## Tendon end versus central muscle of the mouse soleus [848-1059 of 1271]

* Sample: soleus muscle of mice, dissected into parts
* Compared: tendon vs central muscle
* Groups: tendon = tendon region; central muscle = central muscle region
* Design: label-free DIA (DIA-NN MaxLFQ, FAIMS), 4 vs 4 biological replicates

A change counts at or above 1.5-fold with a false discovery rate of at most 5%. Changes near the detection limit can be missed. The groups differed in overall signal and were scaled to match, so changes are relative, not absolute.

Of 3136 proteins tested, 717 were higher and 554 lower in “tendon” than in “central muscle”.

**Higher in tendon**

| gene | description | fold | replicates agreeing |
| --- | --- | --- | --- |
| Fkbp7 | Peptidyl-prolyl cis-trans isomerase FKBP7 | 3.3× | 4/4 |
| Xdh | Xanthine dehydrogenase/oxidase | 3.2× | 4/4 |
| F10 | Coagulation factor X | 3.2× | 3/3 |
| Entpd1 | Ectonucleoside triphosphate diphosphohydrolase 1 | 3.2× | 4/4 |
| Ngly1 | Peptide-N(4)-(N-acetyl-beta-glucosaminyl)asparagine amidase | 3.2× | 3/3 |
| Nrp1 | Neuropilin-1 | 3.2× | 4/4 |
| Bmal1 | Basic helix-loop-helix ARNT-like protein 1 | 3.2× | 3/3 |
| Hnrnpll | Heterogeneous nuclear ribonucleoprotein L-like | 3.2× | 3/3 |
| Myo6 | Unconventional myosin-VI | 3.2× | 3/3 |
| C1s1 | Complement C1s-1 subcomponent | 3.2× | 3/3 |
| Hspa12a | Heat shock 70 kDa protein 12A | 3.2× | 4/4 |
| Acsl6 | Long-chain-fatty-acid--CoA ligase 6 | 3.2× | 4/4 |
| Dnajc10 | DnaJ homolog subfamily C member 10 | 3.2× | 4/4 |
| Gorasp2 | Golgi reassembly-stacking protein 2 | 3.2× | 4/4 |
| Alpl | Alkaline phosphatase, tissue-nonspecific isozyme | 3.2× | 4/4 |
| Aldh9a1 | 4-trimethylaminobutyraldehyde dehydrogenase | 3.2× | 4/4 |
| Hdac1 | Histone deacetylase 1 | 3.1× | 4/4 |
| Arfgap3 | ADP-ribosylation factor GTPase-activating protein 3 | 3.1× | 3/3 |
| Flnb | Filamin-B | 3.1× | 4/4 |
| Anxa3 | Annexin A3 | 3.1× | 4/4 |
| Acat2 | Acetyl-CoA acetyltransferase, cytosolic | 3.1× | 4/4 |
| Rcn1 | Reticulocalbin-1 | 3.1× | 4/4 |
| Kng1 | Kininogen-1 | 3.1× | 4/4 |
| Tns2 | Tensin-2 | 3.1× | 4/4 |
| Steap3 | Metalloreductase STEAP3 | 3.1× | 3/3 |
| Hip1 | Huntingtin-interacting protein 1 | 3.1× | 4/4 |
| Acot13 | Acyl-coenzyme A thioesterase 13 | 3.1× | 4/4 |
| Mtarc2 | Mitochondrial amidoxime reducing component 2 | 3.1× | 4/4 |
| Epb41l2 | Band 4.1-like protein 2 | 3.1× | 4/4 |
| Ppie | Peptidyl-prolyl cis-trans isomerase E | 3.1× | 3/3 |
| Cbr3 | Carbonyl reductase [NADPH] 3 | 3.1× | 4/4 |
| P03987 | Ig gamma-3 chain C region | 3× | 4/4 |
| Cspg4 | Chondroitin sulfate proteoglycan 4 | 3× | 3/3 |
| Ighm | Immunoglobulin heavy constant mu | 3× | 4/4 |
| Coro1c | Coronin-1C | 3× | 4/4 |
| C4b | Complement C4-B | 3× | 4/4 |
| Cmas | N-acylneuraminate cytidylyltransferase | 3× | 4/4 |
| Ezr | Ezrin | 3× | 4/4 |
| Cfb | Complement factor B | 3× | 4/4 |
| Snrpd3 | Small nuclear ribonucleoprotein Sm D3 | 3× | 3/3 |
| Rab1a | Ras-related protein Rab-1A | 3× | 4/4 |
| Stxbp1 | Syntaxin-binding protein 1 | 3× | 4/4 |
| Strn | Striatin | 3× | 3/3 |
| Cd200 | OX-2 membrane glycoprotein | 3× | 4/4 |
| Ruvbl1 | RuvB-like 1 | 3× | 4/4 |
| Ywhaz | 14-3-3 protein zeta/delta | 2.9× | 4/4 |
| Smarcc2 | SWI/SNF complex subunit SMARCC2 | 2.9× | 4/4 |
| Magoh/Magohb | Protein mago nashi homolog | 2.9× | 4/4 |
| Sub1 | Activated RNA polymerase II transcriptional coactivator p15 | 2.9× | 3/3 |
| Rab14 | Ras-related protein Rab-14 | 2.9× | 4/4 |
| Ftl1 | Ferritin light chain 1 | 2.9× | 4/4 |
| Nfyb | Nuclear transcription factor Y subunit beta | 2.9× | 3/3 |
| Vcl | Vinculin | 2.9× | 4/4 |
| Scarb2 | Lysosome membrane protein 2 | 2.9× | 4/4 |
| Map1b | Microtubule-associated protein 1B | 2.9× | 4/4 |
| Tmem30a | Cell cycle control protein 50A | 2.9× | 4/4 |
| Hprt1 | Hypoxanthine-guanine phosphoribosyltransferase | 2.9× | 4/4 |
| Psmb5 | Proteasome subunit beta type-5 | 2.9× | 4/4 |
| Cpn2 | Carboxypeptidase N subunit 2 | 2.9× | 3/3 |
| Numa1 | Nuclear mitotic apparatus protein 1 | 2.9× | 4/4 |
| Capn2 | Calpain-2 catalytic subunit | 2.9× | 4/4 |
| Bclaf1 | Bcl-2-associated transcription factor 1 | 2.9× | 4/4 |
| Hspa14 | Heat shock 70 kDa protein 14 | 2.9× | 3/3 |
| Zyx | Zyxin | 2.9× | 4/4 |
| Parva | Alpha-parvin | 2.9× | 3/3 |
| Copa | Coatomer subunit alpha | 2.9× | 4/4 |
| Rela | Transcription factor p65 | 2.9× | 3/3 |
| Serpina1b | Alpha-1-antitrypsin 1-2 | 2.9× | 4/4 |
| Pdia3 | Protein disulfide-isomerase A3 | 2.9× | 4/4 |
| Tst | Thiosulfate sulfurtransferase | 2.9× | 4/4 |
| Pon2 | Serum paraoxonase/arylesterase 2 | 2.8× | 4/4 |
| Psmb4 | Proteasome subunit beta type-4 | 2.8× | 4/4 |
| Slc3a2 | Amino acid transporter heavy chain SLC3A2 | 2.8× | 4/4 |
| Vwa5a | von Willebrand factor A domain-containing protein 5A | 2.8× | 4/4 |
| Ywhab | 14-3-3 protein beta/alpha | 2.8× | 4/4 |
| Taok3 | Serine/threonine-protein kinase TAO3 | 2.8× | 3/3 |
| Arpc4 | Actin-related protein 2/3 complex subunit 4 | 2.8× | 4/4 |
| Enpp1 | Ectonucleotide pyrophosphatase/phosphodiesterase family member 1 | 2.8× | 3/3 |
| Tmx3 | Protein disulfide-isomerase TMX3 | 2.8× | 4/4 |
| Snx2 | Sorting nexin-2 | 2.8× | 4/4 |
| Fetub | Fetuin-B | 2.8× | 4/4 |
| Apoc1 | Apolipoprotein C-I | 2.8× | 4/4 |
| Acad9 | Complex I assembly factor ACAD9, mitochondrial | 2.8× | 4/4 |
| Fkbp5 | Peptidyl-prolyl cis-trans isomerase FKBP5 | 2.7× | 4/4 |
| Snrpa1 | U2 small nuclear ribonucleoprotein A' | 2.7× | 4/4 |
| Il6st | Interleukin-6 receptor subunit beta | 2.7× | 3/3 |
| Sec23a | Protein transport protein Sec23A | 2.7× | 4/4 |
| Trappc2l | Trafficking protein particle complex subunit 2-like protein | 2.7× | 3/3 |
| Pitpna | Phosphatidylinositol transfer protein alpha isoform | 2.7× | 4/4 |
| Raly | RNA-binding protein Raly | 2.7× | 4/4 |
| Col3a1 | Collagen alpha-1(III) chain | 2.7× | 4/4 |
| Pzp | Pregnancy zone protein | 2.7× | 4/4 |
| Hpcal1 | Hippocalcin-like protein 1 | 2.7× | 4/4 |
| U2surp | U2 snRNP-associated SURP motif-containing protein | 2.7× | 4/4 |
| Arl8b | ADP-ribosylation factor-like protein 8B | 2.7× | 4/4 |
| Trim28 | Transcription intermediary factor 1-beta | 2.7× | 4/4 |
| Rhog | Rho-related GTP-binding protein RhoG | 2.7× | 3/3 |
| Nceh1 | Neutral cholesterol ester hydrolase 1 | 2.7× | 3/3 |
| Hnrnpul2 | Heterogeneous nuclear ribonucleoprotein U-like protein 2 | 2.7× | 4/4 |
| Map1a | Microtubule-associated protein 1A | 2.7× | 4/4 |
| Naalad2 | N-acetylated-alpha-linked acidic dipeptidase 2 | 2.7× | 4/4 |
| Rab5a | Ras-related protein Rab-5A | 2.6× | 4/4 |
| Dpysl2 | Dihydropyrimidinase-related protein 2 | 2.6× | 4/4 |
| Apoa4 | Apolipoprotein A-IV | 2.6× | 4/4 |
| Arpc5 | Actin-related protein 2/3 complex subunit 5 | 2.6× | 4/4 |
| Stx4 | Syntaxin-4 | 2.6× | 4/4 |

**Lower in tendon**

| gene name | protein name | fold | replicates agreeing |
| --- | --- | --- | --- |
| Mrps22 | Small ribosomal subunit protein mS22 | 2.7× | 4/4 |
| Fam136a | Protein FAM136A | 2.7× | 4/4 |
| Impdh2 | Inosine-5'-monophosphate dehydrogenase 2 | 2.7× | 4/4 |
| Ppm1b | Protein phosphatase 1B | 2.7× | 4/4 |
| Coq6 | Ubiquinone biosynthesis monooxygenase COQ6, mitochondrial | 2.7× | 4/4 |
| Nt5dc3 | 5'-nucleotidase domain-containing protein 3 | 2.7× | 4/4 |
| Oplah | 5-oxoprolinase | 2.6× | 4/4 |
| Actbl2 | Beta-actin-like protein 2 | 2.6× | 4/4 |
| Uqcrc2 | Cytochrome b-c1 complex subunit 2, mitochondrial | 2.6× | 4/4 |
| Bola2 | BolA-like protein 2 | 2.6× | 4/4 |
| Cryz | Quinone oxidoreductase | 2.6× | 4/4 |
| Cox7c | Cytochrome c oxidase subunit 7C, mitochondrial | 2.6× | 4/4 |
| Uchl1 | Ubiquitin carboxyl-terminal hydrolase isozyme L1 | 2.6× | 4/4 |
| Myl2 | Myosin regulatory light chain 2, ventricular/cardiac muscle isoform | 2.6× | 4/4 |
| Lnpk | Endoplasmic reticulum junction formation protein lunapark | 2.6× | 4/4 |
| Nqo1 | NAD(P)H dehydrogenase [quinone] 1 | 2.6× | 4/4 |
| Mavs | Mitochondrial antiviral-signaling protein | 2.6× | 4/4 |
| Rps21 | Small ribosomal subunit protein eS21 | 2.6× | 4/4 |
| Ube2l3 | Ubiquitin-conjugating enzyme E2 L3 | 2.6× | 3/3 |
| Mrpl55 | Large ribosomal subunit protein mL55 | 2.6× | 3/3 |
| Cutc | Copper homeostasis protein cutC homolog | 2.5× | 4/4 |
| Atp6v1b2 | V-type proton ATPase subunit B, brain isoform | 2.5× | 4/4 |
| Dhrs7c | Dehydrogenase/reductase SDR family member 7C | 2.5× | 4/4 |
| Smyd1 | Histone-lysine N-methyltransferase Smyd1 | 2.5× | 4/4 |
| Slc25a4 | ADP/ATP translocase 1 | 2.5× | 4/4 |
| Filip1 | Filamin-A-interacting protein 1 | 2.5× | 4/4 |
| Ndufb7 | NADH dehydrogenase [ubiquinone] 1 beta subcomplex subunit 7 | 2.5× | 4/4 |
| Dhodh | Dihydroorotate dehydrogenase (quinone), mitochondrial | 2.5× | 4/4 |
| St13 | Hsc70-interacting protein | 2.5× | 4/4 |
| Tppp3 | Tubulin polymerization-promoting protein family member 3 | 2.5× | 4/4 |
| Prune1 | Exopolyphosphatase PRUNE1 | 2.5× | 4/4 |
| Map2k3 | Dual specificity mitogen-activated protein kinase kinase 3 | 2.5× | 4/4 |
| Ddx46 | Probable ATP-dependent RNA helicase DDX46 | 2.5× | 4/4 |
| Atp5f1c | ATP synthase F(1) complex subunit gamma, mitochondrial | 2.5× | 4/4 |
| Aimp1 | Aminoacyl tRNA synthase complex-interacting multifunctional protein 1 | 2.5× | 4/4 |
| Dmd | Dystrophin | 2.5× | 4/4 |
| Hadhb | Trifunctional enzyme subunit beta, mitochondrial | 2.5× | 4/4 |
| Timm9 | Mitochondrial import inner membrane translocase subunit Tim9 | 2.5× | 4/4 |
| Wars1 | Tryptophan--tRNA ligase, cytoplasmic | 2.4× | 4/4 |
| Myoz3 | Myozenin-3 | 2.4× | 4/4 |
| Synm | Synemin | 2.4× | 4/4 |
| Lrrc20 | Leucine-rich repeat-containing protein 20 | 2.4× | 3/3 |
| Gpi | Glucose-6-phosphate isomerase | 2.4× | 4/4 |
| Vbp1 | Prefoldin subunit 3 | 2.4× | 4/4 |
| Immt | MICOS complex subunit Mic60 | 2.4× | 4/4 |
| Pfn2 | Profilin-2 | 2.4× | 4/4 |
| Setd7 | Histone-lysine N-methyltransferase SETD7 | 2.4× | 3/3 |
| Gyg1 | Glycogenin-1 | 2.4× | 4/4 |
| Slc30a9 | Proton-coupled zinc antiporter SLC30A9, mitochondrial | 2.4× | 4/4 |
| Phkb | Phosphorylase b kinase regulatory subunit beta | 2.4× | 4/4 |
| Rpl29 | Large ribosomal subunit protein eL29 | 2.4× | 4/4 |
| Ech1 | Delta(3,5)-Delta(2,4)-dienoyl-CoA isomerase, mitochondrial | 2.4× | 4/4 |
| Coq3 | Ubiquinone biosynthesis O-methyltransferase, mitochondrial | 2.4× | 4/4 |
| Tbx15 | T-box transcription factor TBX15 | 2.4× | 4/4 |
| Nit2 | Omega-amidase NIT2 | 2.4× | 4/4 |
| Fxr1 | RNA-binding protein FXR1 | 2.4× | 4/4 |
| Stim1 | Stromal interaction molecule 1 | 2.4× | 4/4 |
| Hspe1 | 10 kDa heat shock protein, mitochondrial | 2.4× | 4/4 |
| Myh2 | Myosin-2 | 2.4× | 4/4 |
| Rpl13a | Large ribosomal subunit protein uL13 | 2.4× | 4/4 |
| Fh | Fumarate hydratase, mitochondrial | 2.4× | 4/4 |
| Aimp2 | Aminoacyl tRNA synthase complex-interacting multifunctional protein 2 | 2.4× | 3/3 |
| Adsl | Adenylosuccinate lyase | 2.4× | 4/4 |
| Hibadh | 3-hydroxyisobutyrate dehydrogenase, mitochondrial | 2.4× | 4/4 |
| Ccs | Copper chaperone for superoxide dismutase | 2.4× | 4/4 |
| Usp47 | Ubiquitin carboxyl-terminal hydrolase 47 | 2.4× | 4/4 |
| Ablim1 | Actin-binding LIM protein 1 | 2.4× | 4/4 |
| Mtpap | Poly(A) RNA polymerase, mitochondrial | 2.3× | 4/4 |
| Ppp2r2a | Serine/threonine-protein phosphatase 2A 55 kDa regulatory subunit B alpha isoform | 2.3× | 4/4 |
| Akr1b7 | Aldo-keto reductase family 1 member B7 | 2.3× | 4/4 |
| Cycs | Cytochrome c, somatic | 2.3× | 4/4 |
| Ttc1 | Tetratricopeptide repeat protein 1 | 2.3× | 4/4 |
| Eci2 | Enoyl-CoA delta isomerase 2 | 2.3× | 4/4 |
| Hk2 | Hexokinase-2 | 2.3× | 4/4 |
| Acat1 | Acetyl-CoA acetyltransferase, mitochondrial | 2.3× | 4/4 |
| Hdhd5 | Haloacid dehalogenase-like hydrolase domain-containing 5 | 2.3× | 3/3 |
| Gcn1 | Stalled ribosome sensor GCN1 | 2.3× | 4/4 |
| Tars1 | Threonine--tRNA ligase 1, cytoplasmic | 2.3× | 4/4 |
| Hspa9 | Stress-70 protein, mitochondrial | 2.3× | 4/4 |
| Ckm | Creatine kinase M-type | 2.3× | 4/4 |
| Dlst | Dihydrolipoyllysine-residue succinyltransferase component of 2-oxoglutarate dehydrogenase complex, mitochondrial | 2.3× | 4/4 |
| Rbm3 | RNA-binding protein 3 | 2.3× | 4/4 |
| Pacsin3 | Protein kinase C and casein kinase II substrate protein 3 | 2.3× | 4/4 |
| Tnni1 | Troponin I, slow skeletal muscle | 2.3× | 4/4 |
| Rps17 | Small ribosomal subunit protein eS17 | 2.3× | 4/4 |
| Limch1 | LIM and calponin homology domains-containing protein 1 | 2.3× | 4/4 |
| Pebp1 | Phosphatidylethanolamine-binding protein 1 | 2.3× | 4/4 |
| Eif5a | Eukaryotic translation initiation factor 5A-1 | 2.3× | 4/4 |
| Cirbp | Cold-inducible RNA-binding protein | 2.3× | 4/4 |
| Fabp3 | Fatty acid-binding protein, heart | 2.3× | 4/4 |
| Dap3 | Small ribosomal subunit protein mS29 | 2.3× | 4/4 |
| Auh | Methylglutaconyl-CoA hydratase, mitochondrial | 2.2× | 4/4 |
| Ndufab1 | Acyl carrier protein, mitochondrial | 2.2× | 4/4 |
| Mthfd1 | C-1-tetrahydrofolate synthase, cytoplasmic | 2.2× | 4/4 |
| Aco2 | Aconitate hydratase, mitochondrial | 2.2× | 4/4 |
| Arfgap2 | ADP-ribosylation factor GTPase-activating protein 2 | 2.2× | 4/4 |
| Rps20 | Small ribosomal subunit protein uS10 | 2.2× | 4/4 |
| Gmps | GMP synthase [glutamine-hydrolyzing] | 2.2× | 4/4 |
| Lactb | Serine beta-lactamase-like protein LACTB, mitochondrial | 2.2× | 4/4 |
| Gars1 | Glycine--tRNA ligase | 2.2× | 4/4 |
| Gpd1l | Glycerol-3-phosphate dehydrogenase 1-like protein | 2.2× | 4/4 |
| As3mt | Arsenite methyltransferase | 2.2× | 4/4 |
| Csnk2b | Casein kinase II subunit beta | 2.2× | 4/4 |
| Mrpl9 | Large ribosomal subunit protein bL9m | 2.2× | 4/4 |
| Atp2a1 | Sarcoplasmic/endoplasmic reticulum calcium ATPase 1 | 2.2× | 4/4 |
| Lap3 | Cytosol aminopeptidase | 2.2× | 4/4 |